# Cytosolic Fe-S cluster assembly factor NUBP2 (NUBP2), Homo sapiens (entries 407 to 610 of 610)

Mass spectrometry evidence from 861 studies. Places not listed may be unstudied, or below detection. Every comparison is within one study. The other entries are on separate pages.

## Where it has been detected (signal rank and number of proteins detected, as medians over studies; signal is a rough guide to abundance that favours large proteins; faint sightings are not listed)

- right atrium: no. 2900 of 5200 (2 studies, 2500 to 3400)
- LM2 cells: no. 3500 of 7400 (1 study)
- skeletal muscle myotubes: no. 2400 of 3600 (1 study)
- bronchial epithelial cells (Homo sapiens with Severe acute respiratory syndrome-related coronavirus): no. 3000 of 5400 (1 study)
- EGI-1 cells: no. 3100 of 5800 (1 study)
- CaOV3 cells: no. 2900 of 5000 (1 study)
- KMS-34 cells: no. 2800 of 4700 (1 study)
- U-87 MG cells: no. 3500 of 7400 (3 studies, 1800 to 3800)
- colon: no. 2800 of 4800 (3 studies, 2200 to 3200)
- cervical squamous cell carcinoma cells: no. 3300 of 6300 (1 study)
- ovarian tumor: no. 3500 of 7300 (3 studies, 2600 to 3700)
- OVSAHO cells: no. 2900 of 5000 (1 study)
- MCF7 and T47D cells: no. 3600 of 7400 (1 study)
- TT cells: no. 3700 of 8100 (1 study)
- cortical organoids: no. 2900 of 4900 (4 studies, 1500 to 3300)
- patient-derived glioblastoma cells: no. 2700 of 4100 (1 study)
- Flp-In T-REx 293 cells: no. 3800 of 8300 (1 study)
- entorhinal cortex: no. 2900 of 4800 (1 study)
- colon organoids: no. 3100 of 5400 (2 studies, 1600 to 4500)
- myotubes: no. 2900 of 4800 (1 study)
- esophagus: no. 3200 of 5900 (2 studies, 2300 to 4100)
- bronchial epithelial cells (Homo sapiens with Severe acute respiratory syndrome coronavirus 2): no. 3100 of 5400 (1 study)
- vertebra: no. 3200 of 5700 (1 study)
- MKL-1 cells (Homo sapiens with Merkel cell polyomavirus): no. 2600 of 3900 (1 study)
- Huh7 cells (Homo sapiens with Severe acute respiratory syndrome coronavirus 2): no. 3200 of 5900 (2 studies, 2300 to 4100)
- WaGa cells (Homo sapiens with Merkel cell polyomavirus): no. 2700 of 4200 (1 study)
- A431 cells: no. 2800 of 4400 (3 studies, 1600 to 2900)
- CD8+ CAR-T cells: no. 3400 of 6400 (1 study)
- Merkel cell carcinoma xenograft tumor (Homo sapiens with Mus musculus): no. 4400 of 11000 (1 study)
- gingival fibroblasts (Homo sapiens with Human alphaherpesvirus 1): no. 3100 of 5200 (1 study)
- Ewing sarcoma xenograft tumors (Homo sapiens with Mus musculus): no. 3200 of 5600 (1 study)
- 293T cells (Homo sapiens with Severe acute respiratory syndrome coronavirus 2): no. 3700 of 7600 (1 study)
- bronchial epithelial cells: no. 3200 of 5500 (1 study)
- aortic valve: no. 2600 of 3800 (1 study)
- U-937 cells: no. 3300 of 6100 (4 studies, 1700 to 4100)
- SK-MEL-28 cells: no. 4500 of 11000 (1 study)
- Caco-2 cells (Homo sapiens with Severe acute respiratory syndrome coronavirus 2): no. 3100 of 5100 (4 studies, 2000 to 3600)
- colorectal cancer organoids: no. 3400 of 6300 (2 studies, 3300 to 3600)
- SNU-C5 cells (Homo sapiens with Escherichia coli): no. 4100 of 9100 (1 study)
- acute myeloid leukemia cells: no. 2800 of 4300 (1 study)
- patient-derived tumoroids: no. 3500 of 6600 (1 study)
- pluripotent stem cells: no. 3200 of 5600 (1 study)
- HK-2 cells (Homo sapiens with Severe acute respiratory syndrome coronavirus 2): no. 2800 of 4300 (1 study)
- iPSC-derived myoblasts: no. 3300 of 5700 (1 study)
- SNU-C5 cells: no. 3900 of 8000 (1 study)
- BT40 cells: no. 3000 of 4600 (1 study)
- VL-17A cells: no. 3400 of 6100 (1 study)
- rectal cancer: no. 2800 of 4000 (1 study)
- neutrophils: no. 3100 of 5000 (1 study)
- colon cancer cells: no. 3500 of 6100 (1 study)
- ERα-CALUX cells: no. 3000 of 4700 (1 study)
- iPSC-derived astrocytes: no. 3700 of 6800 (4 studies, 3300 to 3900)
- head and neck squamous cell carcinoma tumor: no. 4300 of 9200 (1 study)
- NCI-H929 cells: no. 4100 of 8500 (1 study)
- HPNE cells: no. 3100 of 4900 (1 study)
- SCC13 cells: no. 3000 of 4400 (1 study)
- ovarian carcinoma: no. 3000 of 4400 (1 study)
- T-ALL cells: no. 3900 of 7500 (1 study)
- NALM-6 cells: no. 4100 of 8100 (1 study)
- pancreatic stellate cells: no. 2900 of 4200 (1 study)
- JJN-3 cells: no. 4200 of 8400 (1 study)
- pancreatic tumor: no. 4100 of 8200 (2 studies, 3900 to 4300)
- luminal progenitor cells: no. 3500 of 5800 (1 study)
- liver spheroids: no. 3500 of 5900 (1 study)
- NCI-H1568 cells: no. 3900 of 7200 (1 study)
- skull bone marrow: no. 3000 of 4300 (1 study)
- HFFF-TERT fibroblasts: no. 3800 of 6900 (2 studies, 3100 to 4600)
- iPSC-derived neural cells: no. 4200 of 8300 (1 study)
- MRC-5 cells (Homo sapiens with Simian adenovirus Y25 with Severe acute respiratory syndrome coronavirus 2): no. 3600 of 5900 (1 study)
- MRC-5 cells: no. 3600 of 5900 (1 study)
- HFFF-TERT fibroblasts (Homo sapiens with Vaccinia virus): no. 3900 of 6900 (2 studies, 3100 to 4600)
- BT-549 cells: no. 3900 of 7000 (1 study)
- DKFZ-BT40 cells: no. 3500 of 5600 (1 study)
- CD4+ CAR-T cells: no. 3300 of 5100 (1 study)
- double-positive cells: no. 3600 of 5800 (1 study)
- OV231 cells: no. 4000 of 7200 (1 study)
- tumor: no. 3700 of 6200 (1 study)
- colorectal adenoma: no. 3400 of 5200 (2 studies, 3200 to 3600)
- DKFZ-BT66 cells: no. 3600 of 5700 (1 study)
- liver sinusoidal endothelial cells: no. 3900 of 6800 (1 study)
- ovarian clear cell carcinoma cells: no. 3700 of 6100 (1 study)
- LPS141 cells: no. 3900 of 6600 (1 study)
- cultured breast cell line: no. 4000 of 6900 (1 study)
- VCaP cells: no. 3800 of 6300 (2 studies, 3700 to 3900)
- MDA-MB-468 cells: no. 3800 of 6200 (4 studies, 2400 to 4200)
- SU.86.86 cells: no. 4300 of 7900 (1 study)
- hippocampus: no. 3500 of 5300 (1 study)
- peripheral blood mononuclear cells: no. 3800 of 6100 (4 studies, 2800 to 4100)
- PEO1 cells: no. 3900 of 6300 (1 study)
- SNU-423 cells: no. 4000 of 6600 (1 study)
- HFFF-TERT fibroblasts (Homo sapiens with Human betaherpesvirus 5): no. 4300 of 7800 (1 study)
- neurons: no. 3800 of 5800 (1 study)
- RC-K8 cells: no. 4400 of 7800 (1 study)
- fibroblasts: no. 3800 of 6000 (4 studies, 2100 to 5000)
- differentiated neural progenitor cells: no. 3900 of 5900 (1 study)
- Hep3B2.1-7 cells: no. 4100 of 6600 (1 study)
- gastric cancer cell lines: no. 4400 of 7500 (1 study)
- pancreatic neuroendocrine neoplasm: no. 4200 of 7000 (1 study)
- renal proximal tubular epithelial cells: no. 4400 of 7500 (1 study)
- TEX cells: no. 4200 of 6800 (1 study)
- renal proximal tubular epithelial cells (Homo sapiens with BK polyomavirus): no. 4400 of 7500 (1 study)
- urothelial cells: no. 4500 of 7500 (1 study)
- urothelial cells (Homo sapiens with BK polyomavirus): no. 4500 of 7500 (1 study)
- A549 cells (Homo sapiens with Simian adenovirus Y25 with Severe acute respiratory syndrome coronavirus 2): no. 4200 of 6400 (1 study)
- iPSC-derived astrocytes (Homo sapiens with JC polyomavirus): no. 4600 of 7600 (1 study)
- pancreatic islets: no. 4500 of 6900 (1 study)
- U1 cells (Homo sapiens with Human immunodeficiency virus 1): no. 4400 of 6400 (1 study)
- K029A cells: no. 4500 of 6600 (1 study)
- thoracic aorta: no. 4600 of 6800 (1 study)
- cholangiocytes: no. 4800 of 7500 (1 study)
- KYSE-270 cells: no. 5100 of 8300 (1 study)
- fibroblasts (Homo sapiens with Murine respirovirus): no. 4800 of 7300 (1 study)
- embryoid bodies: no. 5500 of 9500 (1 study)
- KBM-7 cells: no. 4900 of 7500 (1 study)
- SEM cells: no. 5100 of 8100 (1 study)
- white matter: no. 4700 of 6900 (1 study)
- kidney tubular epithelial cells: no. 5500 of 9200 (1 study)
- iPSC-derived retinal pigment epithelium: no. 5100 of 7600 (1 study)
- MAST109 cells: no. 5500 of 8700 (1 study)
- COR-L24 cells: no. 5500 of 8500 (1 study)

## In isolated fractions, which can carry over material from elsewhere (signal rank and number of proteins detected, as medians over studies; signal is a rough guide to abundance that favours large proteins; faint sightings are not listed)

- naive pluripotent stem cells, chromatin: no. 1200 of 5600 (1 study)
- HEK293F cells, cytoplasm: no. 1200 of 5700 (1 study)
- neuroblastoma xenograft, plasma membrane: no. 1300 of 4400 (1 study)
- IMR-90 cells, insoluble fraction: no. 1700 of 7300 (1 study)
- fibroblasts, cytosol: no. 1800 of 6100 (1 study)

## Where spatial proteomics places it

- cytosol: U2OS cells, Flp-In 293 cells, HEK293 cells, iNeurons, CFBE41o- cells, A549 cells

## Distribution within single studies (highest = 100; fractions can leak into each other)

- haematopoietic and lymphoid cancer cell lines 100, autonomic ganglia cancer cell lines 64, kidney cancer cell lines 52, skin cancer cell lines 50, down to biliary tract cancer cell lines 29
- SD-1 cells 100, MOLM-13 cells 90, PL-21 cells 87, OCI-AML5 cells 80, down to Kasumi-1 cells 37
- SK-MEL-1 cells 100, A375 cells 98, SK-MEL-3 cells 73, SH-4 cells 61, down to RPMI-7951 cells 42
- TT cells 100, SU.86.86 cells 61, COR-L24 cells 37, KYSE-270 cells 36
- HepG2 cells 100, HLF cells 72, HLE cells 71, PH5CH hepatocytes 70, down to Huh7 cells 41
- Panc 10.05 cells 100, AsPC-1 cells 72, HPAC cells 52, SW1990 cells 43, down to PANC-1 cells 27
- HepG2 cells 100, HLF cells 72, HLE cells 71, PH5CH cells 69, down to Huh7 cells 41
- NIH:OVCAR-3 cells 100, ES-2 cells 61, IGROV1 cells 55, A2780 cells 55, down to OVSAHO cells 36
- fractions of neural stem cells: cytosol 100, whole 76, nucleus 17

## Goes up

- bone marrow (immature) reticulocytes vs circulating reticulocytes, in human bone marrow reticulocytes vs human circulating reticulocytes isolated from peripheral blood: 1.9-fold (n=4)
- SARS-CoV-2 infection (24 h) vs mock, in human Calu-3 cells: 1.5-fold (n=3)
- cortical organoids (IDMA medium) vs undifferentiated iPSCs, in 10-week cortical organoids differentiated from human induced pluripotent stem cells vs human induced pluripotent stem cells (UCLiOO017-A-1 line): quantified only in IDMA organoid (n=3)
- cortical organoids (BrainPhys medium) vs undifferentiated iPSCs, in 10-week cortical organoids differentiated from human induced pluripotent stem cells vs human induced pluripotent stem cells (UCLiOO017-A-1 line): quantified only in BrainPhys organoid (n=3)
- Torin vs DMSO, in cultured human cells (FamC set): 1.3-fold (n=4)
- MG132 vs DMSO in cysteine-free medium, in human HEK293T cells: 1.6-fold (n=4)
- MLN4924 vs DMSO in cysteine-free medium, in human HEK293T cells: 1.7-fold (n=4)
- day 2 vs day 0 of neuronal differentiation, in H9 human embryonic stem cells differentiating into induced neurons by NGN2 induction: 1.3-fold (n=2)
- day 4 vs day 0 of neuronal differentiation, in H9 human embryonic stem cells differentiating into induced neurons by NGN2 induction: 1.5-fold (n=2)
- ATG12 knockout vs wild type, in day-12 induced neurons derived from human H9 embryonic stem cells: 1.3-fold (n=3)
- day 17 of differentiation vs day 0, in human induced pluripotent stem cells differentiated into keratinocytes in culture: 1.9-fold (n=5)
- chronic BRAF-inhibitor resistant vs parental, both DMSO-treated, in human K029A melanoma cells: 1.3-fold (n=3)
- ruxolitinib vs untreated, both in hypoxia (1% O2), in mitochondria isolated from human MCF-7 cells: 2.7-fold
- cisplatin-resistant vs cisplatin-sensitive, in human MDA-MB-231 triple-negative breast cancer cells: 1.6-fold (n=3)
- actinomycin D (18 h) vs untreated, in human MDA-MB-231 breast cancer cells: 1.5-fold (n=5)
- formalin-fixed paraffin-embedded vs fresh frozen preservation, in WHO grade I meningioma tumour tissue from patients: 2.7-fold (n=8)
- day 18 vs day 0 of neuronal induction, 3D culture, in human ReNcell neural stem cells differentiated into neurons: 1.5-fold (n=2)
- retinoic acid (7 days) vs vehicle, in human SH-SY5Y neuroblastoma cells: 3.6-fold (n=3)
- periprosthetic joint infection vs non-infectious arthroplasty failure, in sonicate fluid from arthroplasty components removed at revision surgery from people: 1.6-fold (n=24)
- etoposide-resistant WERI-ETOR vs parental WERI-RB1, in human WERI-RB1 retinoblastoma cells: 1.7-fold (n=5)

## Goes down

- 24 h after induction vs uninduced, both DMSO vehicle, in chromatin fraction of human BLaER1 cells: 1.6-fold (n=3)
- 14 days of differentiation (PBS) vs undifferentiated, in human neural stem cells differentiated in culture for 14 days vs human neural stem cells in culture: 1.6-fold (n=3)
- cPDS vs untreated, in human HEK293T cells: 1.8-fold (n=5)
- MG132 (from 2 h after infection) vs no MG132, in vaccinia virus infection at 12 h, in human HFFF-TERT fibroblasts: 1.3-fold (n=3)
- Torin2 (24 h) vs DMSO, in human HMC3 microglial cells: 1.5-fold (n=3)
- day 7 of differentiation vs day 0 iPSCs, in human Ff-I01 iPSCs differentiated into hepatocyte-like cells in 2D culture: 1.4-fold (n=3)
- day 9 of differentiation vs day 0 iPSCs, in human Ff-I01 iPSCs differentiated into hepatocyte-like cells in 2D culture: 1.7-fold (n=3)
- day 11 of differentiation vs day 0 iPSCs, in human Ff-I01 iPSCs differentiated into hepatocyte-like cells in 2D culture: 2-fold (n=3)
- day 13 of differentiation vs day 0 iPSCs, in human Ff-I01 iPSCs differentiated into hepatocyte-like cells in 2D culture: 2.2-fold (n=3)
- day 17 of differentiation vs day 0 iPSCs, in human Ff-I01 iPSCs differentiated into hepatocyte-like cells in 2D culture: 3.1-fold (n=2)
- hypoxia (1% O2) vs normoxia, in mitochondria isolated from human MCF-7 cells: 5.4-fold
- E14 (1 µM, 18 h) vs DMSO, in human MM.1S multiple myeloma cells: 1.6-fold (n=4)
- 500 nM decitabine vs untreated, in human SKOV3-IP1 ovarian cancer cells: 1.6-fold (n=3)
- FB23-2 (8 µM, 24 h) vs DMSO, in patient-derived SU-DIPGXIII diffuse midline glioma cells: 2.1-fold (n=3)
- hypoxia vs normoxia, both at pH 7.4, in human SW1222 colorectal cancer cells: 1.6-fold (n=3)
- temozolomide for 6 days vs untreated, in human U251 glioblastoma cells under continuous temozolomide treatment: 1.5-fold (n=5)
- temozolomide for 10 days vs untreated, in human U251 glioblastoma cells under continuous temozolomide treatment: 1.5-fold (n=5)
- TA shRNA knockdown vs no knockdown, both with doxycycline for 9 days, in human WaGa Merkel cell carcinoma cells: 1.8-fold (n=3)

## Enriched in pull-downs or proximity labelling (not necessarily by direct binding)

- FLAG-RSK3 pull-down vs empty FLAG vector pull-down, in anti-FLAG pull-downs from human 293GP cells: quantified only in FLAG-RSK3 (n=3)
- 3xFLAG-AMBRA1 pull-down vs 3xFLAG alone, in anti-FLAG pull-downs from human BT-12 atypical teratoid rhabdoid tumor cells: 3.3-fold (n=5)
- 3xFLAG-AMBRA1 pull-down vs 3xFLAG alone, both with pevonedistat, in anti-FLAG pull-downs from human BT-12 atypical teratoid rhabdoid tumor cells: 2.3-fold (n=5)
- 3xFLAG-AMBRA1 pull-down vs 3xFLAG alone, both with pevonedistat, in anti-FLAG pull-downs from human CHLA-266 atypical teratoid rhabdoid tumor cells: 2.2-fold (n=5)
- GFP-ERCC1 R156W pull-down vs GFP alone, untreated, in anti-GFP pull-downs from human ERCC1-deficient cells expressing GFP constructs: 5.4-fold (n=4)
- Sid bait pull-down vs resin without bait, untreated cells, in Sid-bait resin pull-downs from human cultured cells: quantified only in untreated, Sid (n=3)
- Sid bait pull-down vs resin without bait, monensin-treated cells, in Sid-bait resin pull-downs from human cultured cells: quantified only in monensin, Sid (n=3)
- RAF1-TurboID vs GFP-TurboID, both in full medium, in streptavidin pull-downs of biotinylated proteins from human cells with doxycycline-inducible TurboID fusions: 2.2-fold (n=3)
- RAF1 catalytic domain-TurboID vs GFP-TurboID, both in full medium, in streptavidin pull-downs of biotinylated proteins from human cells with doxycycline-inducible TurboID fusions: 2-fold (n=3)
- AGT-Mi-expressing cells vs untransfected cells, anti-AGT pull-down, in anti-AGT immunoprecipitates from human HEK293 cells: 2-fold (n=3)
- Halo-SAP25 1-200 pull-down vs Halo alone, in Halo-tag affinity purifications from transiently transfected human 293T cells: quantified only in SAP25 1-200 (n=2)
- HA-NS1 (F103/M106, G184) pull-down vs untransfected control, in anti-HA pull-downs from human HEK293T cells: 19-fold (n=4)
- full-length HA-NS1 (PR8, S103/I106, G184) pull-down vs untransfected control, in anti-HA pull-downs from human HEK293T cells: 5.8-fold (n=4)
- Af1521 beads vs empty beads, with wild-type PARP14 expressed, in Af1521 macrodomain pull-downs from human HEK293T cells expressing YFP-PARP14 vs empty control-bead pull-downs from human HEK293T cells expressing YFP-PARP14: 2.3-fold (n=5, technical repeats)
- Flag-p62 pull-down vs empty vector pull-down, in anti-Flag pull-downs from human HEK293T cells: 5.9-fold (n=3)
- endocytosed biotinylated capture vs control capture, hypoxia, in streptavidin pull-downs from patient-derived glioblastoma culture U3017MG: 4.6-fold (n=3)
- HA-FLAG-CCNF pull-down vs HA-FLAG-TBC1D7 pull-down, in anti-HA pull-downs from human SH-SY5Y cells stably expressing HA-FLAG-tagged proteins: quantified only in CCNF bait (n=3)
- GFP-VPS4a pull-down vs GFP control pull-down, in anti-GFP pull-downs from human U2OS cells: 19-fold (n=3)
- surface-biotinylated capture vs control capture, hypoxia, in streptavidin pull-downs from human U87MG glioma cells: quantified only in Surface hypoxia (n=3)

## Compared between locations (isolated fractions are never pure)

- nucleus vs cytosol, resting cells, in Homo sapiens CD4+ T cells: 6.8-fold lower (n=3)
- membrane/organelle fraction vs cytosol, resting cells, in Homo sapiens CD4+ T cells: 3.4-fold lower (n=3)
- HCT116 vs HCT15 cells, both with BSA vehicle, in Homo sapiens: 2-fold higher (n=6)
- nuclear fraction vs cytoplasmic fraction, in Homo sapiens HEK293F cells: 5.5-fold lower (n=4)
- KURAMOCHI vs NIHOVCAR3 cells, in Homo sapiens: 2-fold lower (n=6)
- nucleus vs whole cell input, in human neural stem cells: 3.7-fold lower (n=4)
- nucleus vs cytosol, in human neural stem cells: 5.3-fold lower (n=4)
- hSYN1::dTomato+ neurons vs SOX2::EGFP+ progenitors at day 40, in Homo sapiens: 1.7-fold lower (n=3)
- hSYN1::dTomato+ neurons vs SOX2::EGFP+ progenitors at day 60, in Homo sapiens: 1.4-fold lower (n=3)
- hSYN1::dTomato+ neurons vs SOX2::EGFP+ progenitors at day 120, in Homo sapiens: 1.3-fold lower (n=3)
- fast-twitch vs slow-twitch fibers, before training, in Homo sapiens skeletal muscle fibers: 1.5-fold higher (n=5)
- skull vs pelvis, in Homo sapiens: 1.9-fold lower (n=15)